== treZ, Malto-oligosyltrehalose trehalohydrolase, Pseudomonas putida [Q88FN8] ==

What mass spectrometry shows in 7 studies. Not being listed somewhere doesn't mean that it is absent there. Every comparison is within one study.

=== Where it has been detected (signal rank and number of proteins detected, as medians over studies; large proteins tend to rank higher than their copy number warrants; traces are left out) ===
cultured cells	rank 1100 of 2100 (7 studies, 600 to 1500)

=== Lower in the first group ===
engineered Pseudomonas putida KT2440 strain grown in M9 minimal medium; L-malate added to D-alanine vs D-alanine alone: 4.6x (n=3)
Pseudomonas putida KT2440 strain HGL0500 cultured in M9 glucose medium; isoprenol vs no isoprenol: quantified only in 0500 no isoprenol (n=3)